DUSP3 (Dual specificity protein phosphatase) in Chlorocebus sabaeus [A0A0D9S155]

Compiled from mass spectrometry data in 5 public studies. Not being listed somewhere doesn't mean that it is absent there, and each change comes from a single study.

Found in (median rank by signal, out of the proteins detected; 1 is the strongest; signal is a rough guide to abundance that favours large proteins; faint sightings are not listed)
- Vero E6 cells (Chlorocebus sabaeus with Severe acute respiratory syndrome coronavirus 2): rank 840 of 3400 (4 studies, 520 to 1500)
- Vero E6 cells: rank 1800 of 6100 (1 study)
- COS-7 cells: rank 2300 of 7900 (1 study)